NADH dehydrogenase [ubiquinone] iron-sulfur protein 1, mitochondrial (LOC107954824), Gossypium hirsutum

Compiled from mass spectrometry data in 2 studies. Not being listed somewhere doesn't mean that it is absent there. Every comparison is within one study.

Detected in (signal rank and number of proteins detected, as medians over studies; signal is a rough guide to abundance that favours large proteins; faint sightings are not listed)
- mature pollen	no. 84 of 4400 (1 study)
- pollen, tetrad stage	no. 120 of 4400 (1 study)
- pollen, binucleate microspore stage	no. 150 of 4500 (1 study)
- pollen, uninucleate microspore stage	no. 170 of 4400 (1 study)
- anther	no. 170 of 3100 (1 study)
- pollen	no. 310 of 810 (1 study)
- leaf	no. 650 of 3000 (1 study)